Drosophila melanogaster capt Adenylyl cyclase-associated protein

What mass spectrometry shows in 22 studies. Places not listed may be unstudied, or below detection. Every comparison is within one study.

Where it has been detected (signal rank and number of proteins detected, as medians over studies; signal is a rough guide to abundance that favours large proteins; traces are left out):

• S2R+ cells [#26 of 4200 (1 study)]
• S2 cells [#99 of 1400 (1 study)]
• S2 cells (Drosophila melanogaster with Cricket paralysis virus) [#100 of 1400 (1 study)]
• prepupa [#250 of 6900 (1 study)]
• embryo [#130 of 1600 (1 study)]
• head [#320 of 5300 (3 studies, 290 to 430)]
• midgut [#210 of 1400 (3 studies, 120 to 630)]
• larva [#530 of 5100 (2 studies, 250 to 810)]
• testis [#580 of 5700 (1 study)]
• whole body [#550 of 3100 (3 studies, 480 to 610)]
• female reproductive tract [#420 of 1700 (1 study)]
• flight muscle [#680 of 2200 (1 study)]
• trachea [#400 of 700 (1 study)]
• male accessory gland [#850 of 1500 (1 study)]

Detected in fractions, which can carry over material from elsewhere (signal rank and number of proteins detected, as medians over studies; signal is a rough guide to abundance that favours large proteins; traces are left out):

• L2-4 cells, cytoplasm [#120 of 3300 (1 study)]
• L2-4 cells, membranes [#190 of 3900 (1 study)]
• brain, mitochondria [#140 of 2000 (1 study)]
• L2-4 cells, soluble nuclear extract [#240 of 3800 (1 study)]
• L2-4 cells, chromatin [#280 of 3400 (1 study)]

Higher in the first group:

• P. entomophila infection (6 h) vs uninfected, in dissected guts of adult male Drosophila melanogaster: 1.5x (n=5)
• P. entomophila infection (16 h) vs uninfected, in dissected guts of adult male Drosophila melanogaster: 1.5x (n=5)
• P. entomophila infection (16 h) vs uninfected, in dissected guts of adult female Drosophila melanogaster: 1.8x (n=5)
• salm knockdown vs wild type, in indirect flight muscles of adult Drosophila melanogaster: 3.6x (n=2)

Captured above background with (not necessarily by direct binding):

• cytosolic V5-TurboID vs lacZ without TurboID, in NeutrAvidin pull-downs of biotinylated proteins from fat body of Drosophila melanogaster larvae 6 h after wing imaginal disc ablation: 89x (n=3)
• cytosolic V5-TurboID vs lacZ without TurboID, in NeutrAvidin pull-downs of biotinylated proteins from fat body of Drosophila melanogaster larvae 0 h after wing imaginal disc ablation: 28x (n=3)
• dSTING-MiniTurbo pull-down vs EGFP control, in streptavidin pull-downs of biotinylated proteins from Drosophila S2 cells: 2.4x (n=6)

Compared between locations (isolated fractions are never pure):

• jump muscle vs flight muscle, in Drosophila melanogaster: 1.7x higher (n=2)